Title: EVPL (SH3 domain-containing protein), Gallus gallus [F1P070]

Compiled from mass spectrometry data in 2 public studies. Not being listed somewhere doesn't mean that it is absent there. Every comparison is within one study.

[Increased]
- day 15 vs day 1 of chondrogenic culture [chondrogenic micromass cultures from chicken embryonic limb bud chondroprogenitor cells]: quantified only in Day 15 (n=3)

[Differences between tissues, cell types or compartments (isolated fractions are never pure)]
- migrasomes (collagen) vs cell body [Gallus gallus embryo cells]: 2.6-fold lower (n=3)
- migrasomes (trypsin) vs cell body [Gallus gallus embryo cells]: 2.9-fold lower (n=2)